Drosophila melanogaster l(2)37Cc, Lethal (2) 37Cc, isoform D

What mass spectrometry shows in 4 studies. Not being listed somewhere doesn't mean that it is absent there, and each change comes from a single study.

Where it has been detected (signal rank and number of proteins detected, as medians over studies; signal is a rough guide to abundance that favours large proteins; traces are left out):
  female reproductive tract  #220 of 1700 (1 study)
  trachea  #210 of 700 (1 study)
  male accessory gland  #320 of 1500 (1 study)
  midgut  #310 of 1400 (2 studies, 260 to 360)

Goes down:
  salm knockdown vs wild type — indirect flight muscles of adult Drosophila melanogaster — 2.4-fold (n=2)

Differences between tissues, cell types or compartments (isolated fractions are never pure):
  jump muscle vs flight muscle — Drosophila melanogaster — 7.5-fold lower (n=2)